**LOC100808592 Large ribosomal subunit protein eL14 domain-containing protein, Glycine max**

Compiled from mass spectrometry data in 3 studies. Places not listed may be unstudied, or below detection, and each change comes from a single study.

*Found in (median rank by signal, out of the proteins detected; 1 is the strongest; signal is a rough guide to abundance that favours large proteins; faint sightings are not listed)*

- radicle: rank 160 of 3100 (1 study)
- leaf: rank 530 of 7200 (1 study)
- alternative protein food: rank 620 of 4300 (1 study)